grsp-4 (Glycine Rich Secreted Protein) in Caenorhabditis elegans

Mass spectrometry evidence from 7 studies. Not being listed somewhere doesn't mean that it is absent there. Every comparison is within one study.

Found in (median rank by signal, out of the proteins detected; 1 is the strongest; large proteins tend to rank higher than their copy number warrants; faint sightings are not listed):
whole animal	no. 2100 of 5200 (2 studies, 1500 to 2800)
whole organism	no. 2400 of 4500 (1 study)
young adult	no. 3200 of 5400 (1 study)
whole body	no. 3200 of 5100 (3 studies, 1100 to 3500)

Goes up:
whole adult C. elegans worms; day 5 vs day 1 of adulthood, wild type: 1.7-fold (n=4)

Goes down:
whole adult Caenorhabditis elegans worms fed E. coli HT115; ncl-1 RNAi vs control RNAi at adult day 6: 1.6-fold (n=5)
whole adult Caenorhabditis elegans worms fed E. coli HT115; adult day 12 vs adult day 2, both control RNAi: 3.4-fold (n=5)